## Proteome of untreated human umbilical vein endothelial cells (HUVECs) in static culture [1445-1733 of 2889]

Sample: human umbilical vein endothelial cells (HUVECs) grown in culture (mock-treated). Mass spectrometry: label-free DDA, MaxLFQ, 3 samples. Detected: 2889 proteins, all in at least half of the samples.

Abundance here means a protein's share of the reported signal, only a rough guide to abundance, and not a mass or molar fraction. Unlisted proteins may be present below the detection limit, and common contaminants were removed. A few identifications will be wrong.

| rank | gene | description | amount (ppm) |
| --- | --- | --- | --- |
| 1445 | PCYT1A | Choline-phosphate cytidylyltransferase A | 69 |
| 1446 | HLTF | Helicase-like transcription factor | 69 |
| 1447 | RAP1GDS1 | Rap1 GTPase-GDP dissociation stimulator 1 | 69 |
| 1448 | GPS1 | COP9 signalosome complex subunit 1 | 69 |
| 1449 | ITGAV | Integrin alpha-V | 69 |
| 1450 | CTSA | Lysosomal protective protein | 68 |
| 1451 | TPM1 | Tropomyosin alpha-1 chain | 68 |
| 1452 | CLPP | ATP-dependent Clp protease proteolytic subunit, mitochondrial | 68 |
| 1453 | TNKS1BP1 | 182 kDa tankyrase-1-binding protein | 68 |
| 1454 | NAA25 | N-alpha-acetyltransferase 25, NatB auxiliary subunit | 68 |
| 1455 | SLK | STE20-like serine/threonine-protein kinase | 68 |
| 1456 | PPAT | Amidophosphoribosyltransferase | 68 |
| 1457 | CROCC | Rootletin | 68 |
| 1458 | PFAS | Phosphoribosylformylglycinamidine synthase | 68 |
| 1459 | MTX2 | Metaxin-2 | 68 |
| 1460 | BLVRA | Biliverdin reductase A | 68 |
| 1461 | PDXDC1 | Pyridoxal-dependent decarboxylase domain-containing protein 1 | 68 |
| 1462 | NOC3L | Nucleolar complex protein 3 homolog | 67 |
| 1463 | TIPRL | TIP41-like protein | 67 |
| 1464 | SRRM1 | Serine/arginine repetitive matrix protein 1 | 67 |
| 1465 | GORASP2 | Golgi reassembly-stacking protein 2 | 67 |
| 1466 | VTA1 | Vacuolar protein sorting-associated protein VTA1 homolog | 67 |
| 1467 | SLC1A5 | Neutral amino acid transporter B(0) | 67 |
| 1468 | NUP62 | Nuclear pore glycoprotein p62 | 67 |
| 1469 | SF3B5 | Splicing factor 3B subunit 5 | 67 |
| 1470 | CHMP2A | Charged multivesicular body protein 2a | 67 |
| 1471 | TMEM33 | Transmembrane protein 33 | 67 |
| 1472 | SYAP1 | Synapse-associated protein 1 | 67 |
| 1473 | PI4K2A | Phosphatidylinositol 4-kinase type 2-alpha | 66 |
| 1474 | HAT1 | Histone acetyltransferase type B catalytic subunit | 66 |
| 1475 | ARPC5L | Actin-related protein 2/3 complex subunit 5-like protein | 66 |
| 1476 | ALCAM | CD166 antigen | 66 |
| 1477 | HYPK | Huntingtin-interacting protein K | 66 |
| 1478 | CERS2 | Ceramide synthase 2 | 66 |
| 1479 | XPNPEP1 | Xaa-Pro aminopeptidase 1 | 66 |
| 1480 | MRE11 | Double-strand break repair protein MRE11 | 66 |
| 1481 | DPY30 | Protein dpy-30 homolog | 66 |
| 1482 | NCSTN | Nicastrin | 66 |
| 1483 | POFUT1 | GDP-fucose protein O-fucosyltransferase 1 | 65 |
| 1484 | RBM28 | RNA-binding protein 28 | 65 |
| 1485 | FKBP2 | Peptidyl-prolyl cis-trans isomerase FKBP2 | 65 |
| 1486 | COPS5 | COP9 signalosome complex subunit 5 | 65 |
| 1487 | NUP37 | Nucleoporin Nup37 | 65 |
| 1488 | ECHDC1 | Ethylmalonyl-CoA decarboxylase | 65 |
| 1489 | DNAJB11 | DnaJ homolog subfamily B member 11 | 65 |
| 1490 | DCTPP1 | dCTP pyrophosphatase 1 | 65 |
| 1491 | CAMK2D | Calcium/calmodulin-dependent protein kinase type II subunit delta | 65 |
| 1492 | GLRX | Glutaredoxin-1 | 65 |
| 1493 | EPS15L1 | Epidermal growth factor receptor substrate 15-like 1 | 64 |
| 1494 | TMED7 | Transmembrane emp24 domain-containing protein 7 | 64 |
| 1495 | GAPVD1 | GTPase-activating protein and VPS9 domain-containing protein 1 | 64 |
| 1496 | AHNAK2 | Protein AHNAK2 | 64 |
| 1497 | KYAT3 | Kynurenine--oxoglutarate transaminase 3 | 64 |
| 1498 | CCAR2 | Cell cycle and apoptosis regulator protein 2 | 64 |
| 1499 | SLC25A1 | Tricarboxylate transport protein, mitochondrial | 64 |
| 1500 | SNW1 | SNW domain-containing protein 1 | 64 |
| 1501 | GPNMB | Transmembrane glycoprotein NMB | 63 |
| 1502 | TJP2 | Tight junction protein 2 | 63 |
| 1503 | AP3M1 | AP-3 complex subunit mu-1 | 63 |
| 1504 | PAPSS1 | Bifunctional 3'-phosphoadenosine 5'-phosphosulfate synthase 1 | 63 |
| 1505 | ISOC1 | Isochorismatase domain-containing protein 1 | 63 |
| 1506 | SNRNP40 | U5 small nuclear ribonucleoprotein 40 kDa protein | 63 |
| 1507 | CEBPZ | CCAAT/enhancer-binding protein zeta | 63 |
| 1508 | SF3A2 | Splicing factor 3A subunit 2 | 63 |
| 1509 | SCAMP3 | Secretory carrier-associated membrane protein 3 | 62 |
| 1510 | COPS8 | COP9 signalosome complex subunit 8 | 62 |
| 1511 | CSTF2 | Cleavage stimulation factor subunit 2 | 62 |
| 1512 | CLIC2 | Chloride intracellular channel protein 2 | 62 |
| 1513 | EDEM3 | ER degradation-enhancing alpha-mannosidase-like protein 3 | 62 |
| 1514 | SEC23IP | SEC23-interacting protein | 62 |
| 1515 | TPD52 | Tumor protein D52 | 62 |
| 1516 | P4HA2 | Prolyl 4-hydroxylase subunit alpha-2 | 62 |
| 1517 | GGCT | Gamma-glutamylcyclotransferase | 61 |
| 1518 | SRSF11 | Serine/arginine-rich splicing factor 11 | 61 |
| 1519 | POLR2E | DNA-directed RNA polymerases I, II, and III subunit RPABC1 | 61 |
| 1520 | TMED2 | Transmembrane emp24 domain-containing protein 2 | 61 |
| 1521 | WDR43 | WD repeat-containing protein 43 | 61 |
| 1522 | SEC24C | Protein transport protein Sec24C | 61 |
| 1523 | MMS19 | MMS19 nucleotide excision repair protein homolog | 61 |
| 1524 | STAG2 | Cohesin subunit SA-2 | 61 |
| 1525 | UTP3 | Something about silencing protein 10 | 61 |
| 1526 | PMM2 | Phosphomannomutase 2 | 61 |
| 1527 | CUL2 | Cullin-2 | 61 |
| 1528 | EDF1 | Endothelial differentiation-related factor 1 | 61 |
| 1529 | SDCBP | Syntenin-1 | 61 |
| 1530 | SRPK1 | SRSF protein kinase 1 | 61 |
| 1531 | BCAS2 | Pre-mRNA-splicing factor SPF27 | 61 |
| 1532 | MICOS13 | MICOS complex subunit MIC13 | 61 |
| 1533 | GTF2F2 | General transcription factor IIF subunit 2 | 60 |
| 1534 | TXNDC17 | Thioredoxin domain-containing protein 17 | 60 |
| 1535 | MRPS22 | Small ribosomal subunit protein mS22 | 60 |
| 1536 | GEMIN5 | Gem-associated protein 5 | 60 |
| 1537 | DENR | Density-regulated protein | 60 |
| 1538 | HEBP2 | Heme-binding protein 2 | 60 |
| 1539 | FAM98A | Protein FAM98A | 60 |
| 1540 | HACD3 | Very-long-chain (3R)-3-hydroxyacyl-CoA dehydratase 3 | 60 |
| 1541 | NDUFB5 | NADH dehydrogenase [ubiquinone] 1 beta subcomplex subunit 5, mitochondrial | 60 |
| 1542 | CTBP2 | C-terminal-binding protein 2 | 60 |
| 1543 | LSS | Lanosterol synthase | 60 |
| 1544 | ABCB5/ABCB6 | ATP-binding cassette sub-family B member 5 | 59 |
| 1545 | HLA-C | HLA class I histocompatibility antigen, C alpha chain | 59 |
| 1546 | PIN1 | Peptidyl-prolyl cis-trans isomerase NIMA-interacting 1 | 59 |
| 1547 | YARS2 | Tyrosine--tRNA ligase, mitochondrial | 59 |
| 1548 | NDUFV1 | NADH dehydrogenase [ubiquinone] flavoprotein 1, mitochondrial | 59 |
| 1549 | UCHL3 | Ubiquitin carboxyl-terminal hydrolase isozyme L3 | 59 |
| 1550 | ARHGAP17 | Rho GTPase-activating protein 17 | 59 |
| 1551 | DDX23 | Probable ATP-dependent RNA helicase DDX23 | 59 |
| 1552 | PGAM5 | Serine/threonine-protein phosphatase PGAM5, mitochondrial | 59 |
| 1553 | HMGCS1 | Hydroxymethylglutaryl-CoA synthase, cytoplasmic | 59 |
| 1554 | UBXN7 | UBX domain-containing protein 7 | 58 |
| 1555 | GAMT | Guanidinoacetate N-methyltransferase | 58 |
| 1556 | UTP18 | U3 small nucleolar RNA-associated protein 18 homolog | 58 |
| 1557 | PSME3 | Proteasome activator complex subunit 3 | 58 |
| 1558 | RBM4/RBM4B | RNA-binding protein 4 | 58 |
| 1559 | SH3GLB1 | Endophilin-B1 | 58 |
| 1560 | KIFBP | KIF-binding protein | 58 |
| 1561 | NUP54 | Nucleoporin p54 | 58 |
| 1562 | TBCE | Tubulin-specific chaperone E | 58 |
| 1563 | DDT/DDTL | D-dopachrome decarboxylase | 58 |
| 1564 | PLXNA1 | Plexin-A1 | 58 |
| 1565 | RIC8A | Chaperone Ric-8A | 57 |
| 1566 | SRSF5 | Serine/arginine-rich splicing factor 5 | 57 |
| 1567 | NUDT1 | Oxidized purine nucleoside triphosphate hydrolase | 57 |
| 1568 | AP2A2 | AP-2 complex subunit alpha-2 | 57 |
| 1569 | SYPL1 | Synaptophysin-like protein 1 | 57 |
| 1570 | ABCD3 | ATP-binding cassette sub-family D member 3 | 57 |
| 1571 | SMAP | Small acidic protein | 57 |
| 1572 | TXNL1 | Thioredoxin-like protein 1 | 57 |
| 1573 | RNF20 | E3 ubiquitin-protein ligase BRE1A | 57 |
| 1574 | FNTA | Protein farnesyltransferase/geranylgeranyltransferase type-1 subunit alpha | 57 |
| 1575 | TRNT1 | CCA tRNA nucleotidyltransferase 1, mitochondrial | 56 |
| 1576 | ARF6 | ADP-ribosylation factor 6 | 56 |
| 1577 | PBDC1 | Protein PBDC1 | 56 |
| 1578 | THYN1 | Thymocyte nuclear protein 1 | 56 |
| 1579 | CD44 | CD44 antigen | 56 |
| 1580 | RBM12 | RNA-binding protein 12 | 56 |
| 1581 | RAB21 | Ras-related protein Rab-21 | 55 |
| 1582 | SPCS2 | Signal peptidase complex subunit 2 | 55 |
| 1583 | NDUFA10 | NADH dehydrogenase [ubiquinone] 1 alpha subcomplex subunit 10, mitochondrial | 55 |
| 1584 | CMAS | N-acylneuraminate cytidylyltransferase | 55 |
| 1585 | IDH3B | Isocitrate dehydrogenase [NAD] subunit beta, mitochondrial | 55 |
| 1586 | EMC1 | ER membrane protein complex subunit 1 | 55 |
| 1587 | RRAS | Ras-related protein R-Ras | 55 |
| 1588 | MYG1 | MYG1 exonuclease | 55 |
| 1589 | UTP15 | U3 small nucleolar RNA-associated protein 15 homolog | 55 |
| 1590 | MAPK14 | Mitogen-activated protein kinase 14 | 54 |
| 1591 | TBRG4 | FAST kinase domain-containing protein 4 | 54 |
| 1592 | TNPO3 | Transportin-3 | 54 |
| 1593 | BAX | Apoptosis regulator BAX | 54 |
| 1594 | GOLGA3 | Golgin subfamily A member 3 | 54 |
| 1595 | NHLRC2 | NHL repeat-containing protein 2 | 54 |
| 1596 | NUP107 | Nuclear pore complex protein Nup107 | 54 |
| 1597 | SEC24A | Protein transport protein Sec24A | 53 |
| 1598 | FAR1 | Fatty acyl-CoA reductase 1 | 53 |
| 1599 | AKAP12 | A-kinase anchor protein 12 | 53 |
| 1600 | MYH10 | Myosin-10 | 53 |
| 1601 | PTGES2 | Prostaglandin E synthase 2 | 53 |
| 1602 | VPS45 | Vacuolar protein sorting-associated protein 45 | 53 |
| 1603 | ILKAP | Integrin-linked kinase-associated serine/threonine phosphatase 2C | 53 |
| 1604 | GBP1 | Guanylate-binding protein 1 | 53 |
| 1605 | CDKN2A/CDKN2B | Cyclin-dependent kinase inhibitor 2A | 53 |
| 1606 | CIAPIN1 | Anamorsin | 53 |
| 1607 | DNMT1 | DNA (cytosine-5)-methyltransferase 1 | 53 |
| 1608 | PTPN23 | Tyrosine-protein phosphatase non-receptor type 23 | 53 |
| 1609 | NDUFA9 | NADH dehydrogenase [ubiquinone] 1 alpha subcomplex subunit 9, mitochondrial | 53 |
| 1610 | PRPS2 | Ribose-phosphate pyrophosphokinase 2 | 52 |
| 1611 | ADGRE5 | Adhesion G protein-coupled receptor E5 | 52 |
| 1612 | NUP188 | Nucleoporin NUP188 | 52 |
| 1613 | PPIL1 | Peptidyl-prolyl cis-trans isomerase-like 1 | 52 |
| 1614 | NCLN | BOS complex subunit NCLN | 52 |
| 1615 | NUP43 | Nucleoporin Nup43 | 52 |
| 1616 | DCK | Deoxycytidine kinase | 52 |
| 1617 | ENAH | Protein enabled homolog | 52 |
| 1618 | DYNC1LI2 | Cytoplasmic dynein 1 light intermediate chain 2 | 52 |
| 1619 | STOML2 | Stomatin-like protein 2, mitochondrial | 52 |
| 1620 | SNRPC | U1 small nuclear ribonucleoprotein C | 52 |
| 1621 | SKIC8 | Superkiller complex protein 8 | 52 |
| 1622 | AP2M1 | AP-2 complex subunit mu | 52 |
| 1623 | RILPL1 | RILP-like protein 1 | 52 |
| 1624 | PDCD4 | Programmed cell death protein 4 | 52 |
| 1625 | GCLM | Glutamate--cysteine ligase regulatory subunit | 52 |
| 1626 | NCAPH | Condensin complex subunit 2 | 51 |
| 1627 | EXOSC2 | Exosome complex component RRP4 | 51 |
| 1628 | INF2 | Inverted formin-2 | 51 |
| 1629 | PPT1 | Palmitoyl-protein thioesterase 1 | 51 |
| 1630 | DDRGK1 | DDRGK domain-containing protein 1 | 51 |
| 1631 | TPP1 | Tripeptidyl-peptidase 1 | 51 |
| 1632 | ARMT1 | Damage-control phosphatase ARMT1 | 51 |
| 1633 | PELO | Protein pelota homolog | 51 |
| 1634 | CHTOP | Chromatin target of PRMT1 protein | 51 |
| 1635 | GAA | Lysosomal alpha-glucosidase | 51 |
| 1636 | TRA2A | Transformer-2 protein homolog alpha | 51 |
| 1637 | NCKAP1 | Nck-associated protein 1 | 51 |
| 1638 | AASDHPPT | L-aminoadipate-semialdehyde dehydrogenase-phosphopantetheinyl transferase | 51 |
| 1639 | DCUN1D1 | DCN1-like protein 1 | 51 |
| 1640 | DCAF1 | DDB1- and CUL4-associated factor 1 | 51 |
| 1641 | NDUFB9 | NADH dehydrogenase [ubiquinone] 1 beta subcomplex subunit 9 | 50 |
| 1642 | TM9SF3 | Transmembrane 9 superfamily member 3 | 50 |
| 1643 | EMG1 | Ribosomal RNA small subunit methyltransferase NEP1 | 50 |
| 1644 | HRAS | GTPase HRas | 50 |
| 1645 | SMARCC2 | SWI/SNF complex subunit SMARCC2 | 50 |
| 1646 | MRPL50 | Large ribosomal subunit protein mL50 | 50 |
| 1647 | ATP5PF | ATP synthase peripheral stalk subunit F6, mitochondrial | 50 |
| 1648 | SRSF4 | Serine/arginine-rich splicing factor 4 | 50 |
| 1649 | PPIE | Peptidyl-prolyl cis-trans isomerase E | 50 |
| 1650 | MAGED2 | Melanoma-associated antigen D2 | 50 |
| 1651 | MRPL28 | Large ribosomal subunit protein bL28m | 50 |
| 1652 | NIP7 | 60S ribosome subunit biogenesis protein NIP7 homolog | 50 |
| 1653 | PMVK | Phosphomevalonate kinase | 50 |
| 1654 | DNAJC7 | DnaJ homolog subfamily C member 7 | 49 |
| 1655 | GNB4 | Guanine nucleotide-binding protein subunit beta-4 | 49 |
| 1656 | PUM3 | Pumilio homolog 3 | 49 |
| 1657 | UFM1 | Ubiquitin-fold modifier 1 | 49 |
| 1658 | SNX5 | Sorting nexin-5 | 49 |
| 1659 | ANKMY2 | Ankyrin repeat and MYND domain-containing protein 2 | 49 |
| 1660 | MMUT | Methylmalonyl-CoA mutase, mitochondrial | 49 |
| 1661 | PLAA | Phospholipase A-2-activating protein | 49 |
| 1662 | DOCK11 | Dedicator of cytokinesis protein 11 | 49 |
| 1663 | MRPS27 | Small ribosomal subunit protein mS27 | 49 |
| 1664 | ATP5F1D | ATP synthase F(1) complex subunit delta, mitochondrial | 49 |
| 1665 | SEC61A1 | Protein transport protein Sec61 subunit alpha isoform 1 | 49 |
| 1666 | LSG1 | Large subunit GTPase 1 homolog | 48 |
| 1667 | MRPL47 | Large ribosomal subunit protein uL29m | 48 |
| 1668 | ERLIN1 | Erlin-1 | 48 |
| 1669 | SLC25A13 | Electrogenic aspartate/glutamate antiporter SLC25A13, mitochondrial | 48 |
| 1670 | INPP1 | Inositol polyphosphate 1-phosphatase | 48 |
| 1671 | TPP2 | Tripeptidyl-peptidase 2 | 48 |
| 1672 | RRM2 | Ribonucleoside-diphosphate reductase subunit M2 | 48 |
| 1673 | AP1M1 | AP-1 complex subunit mu-1 | 48 |
| 1674 | TMEM214 | Transmembrane protein 214 | 48 |
| 1675 | FHOD1 | FH1/FH2 domain-containing protein 1 | 48 |
| 1676 | NFS1 | Cysteine desulfurase | 48 |
| 1677 | RRP1B | Ribosomal RNA processing protein 1 homolog B | 48 |
| 1678 | MRPL11 | Large ribosomal subunit protein uL11m | 47 |
| 1679 | TBL2 | Transducin beta-like protein 2 | 47 |
| 1680 | FTSJ3 | pre-rRNA 2'-O-ribose RNA methyltransferase FTSJ3 | 47 |
| 1681 | FAM136A | Protein FAM136A | 47 |
| 1682 | EGFR | Epidermal growth factor receptor | 47 |
| 1683 | NOP16 | Nucleolar protein 16 | 47 |
| 1684 | DIMT1 | Dimethyladenosine transferase | 47 |
| 1685 | GOLGB1 | Golgin subfamily B member 1 | 47 |
| 1686 | NLN | Neurolysin, mitochondrial | 47 |
| 1687 | TIMM23/TIMM23B | Mitochondrial import inner membrane translocase subunit Tim23 | 47 |
| 1688 | NAGK | N-acetyl-D-glucosamine kinase | 47 |
| 1689 | THY1 | Thy-1 membrane glycoprotein | 47 |
| 1690 | PCYT2 | Ethanolamine-phosphate cytidylyltransferase | 47 |
| 1691 | SMARCA4/SMARCA2 | SWI/SNF-related matrix-associated actin-dependent regulator of chromatin subfamily A member 4 | 47 |
| 1692 | OTUD6B | Deubiquitinase OTUD6B | 47 |
| 1693 | AK4 | Adenylate kinase 4, mitochondrial | 47 |
| 1694 | KLC1 | Kinesin light chain 1 | 47 |
| 1695 | BID | BH3-interacting domain death agonist | 46 |
| 1696 | PPIP5K2 | Inositol hexakisphosphate and diphosphoinositol-pentakisphosphate kinase 2 | 46 |
| 1697 | RPL7L1 | Ribosomal protein uL30-like | 46 |
| 1698 | ACSS2 | Acetyl-coenzyme A synthetase, cytoplasmic | 46 |
| 1699 | ALDH16A1 | Aldehyde dehydrogenase family 16 member A1 | 46 |
| 1700 | SMCHD1 | Structural maintenance of chromosomes flexible hinge domain-containing protein 1 | 46 |
| 1701 | LIMA1 | LIM domain and actin-binding protein 1 | 46 |
| 1702 | LAMTOR3 | Ragulator complex protein LAMTOR3 | 46 |
| 1703 | HDGFL2 | Hepatoma-derived growth factor-related protein 2 | 46 |
| 1704 | WDR5 | WD repeat-containing protein 5 | 46 |
| 1705 | PLRG1 | Pleiotropic regulator 1 | 46 |
| 1706 | MRPS31 | Small ribosomal subunit protein mS31 | 46 |
| 1707 | PDCD10 | Programmed cell death protein 10 | 46 |
| 1708 | WDFY1 | WD repeat and FYVE domain-containing protein 1 | 46 |
| 1709 | LAMTOR5 | Ragulator complex protein LAMTOR5 | 46 |
| 1710 | IAH1 | Isoamyl acetate-hydrolyzing esterase 1 homolog | 46 |
| 1711 | ABCC1 | Multidrug resistance-associated protein 1 | 46 |
| 1712 | AK6 | Adenylate kinase isoenzyme 6 | 46 |
| 1713 | NDUFB10 | NADH dehydrogenase [ubiquinone] 1 beta subcomplex subunit 10 | 46 |
| 1714 | TBL3 | Transducin beta-like protein 3 | 45 |
| 1715 | MDN1 | Midasin | 45 |
| 1716 | DRAP1 | Dr1-associated corepressor | 45 |
| 1717 | AP3D1 | AP-3 complex subunit delta-1 | 45 |
| 1718 | MTHFD1L | Monofunctional C1-tetrahydrofolate synthase, mitochondrial | 45 |
| 1719 | UFC1 | Ubiquitin-fold modifier-conjugating enzyme 1 | 45 |
| 1720 | CYB5R1 | NADH-cytochrome b5 reductase 1 | 45 |
| 1721 | PREP | Prolyl endopeptidase | 45 |
| 1722 | EXOSC10 | Exosome complex component 10 | 45 |
| 1723 | PDLIM7 | PDZ and LIM domain protein 7 | 45 |
| 1724 | HMGA2 | High mobility group protein HMGI-C | 45 |
| 1725 | CCAR1 | Cell division cycle and apoptosis regulator protein 1 | 45 |
| 1726 | NUP160 | Nuclear pore complex protein Nup160 | 45 |
| 1727 | TBC1D2 | TBC1 domain family member 2A | 45 |
| 1728 | TSR1 | Pre-rRNA-processing protein TSR1 homolog | 45 |
| 1729 | LYPLAL1 | Lysophospholipase-like protein 1 | 45 |
| 1730 | GTF2F1 | General transcription factor IIF subunit 1 | 45 |
| 1731 | UPP1 | Uridine phosphorylase 1 | 45 |
| 1732 | ACY1 | Aminoacylase-1 | 45 |
| 1733 | AIP | AH receptor-interacting protein | 45 |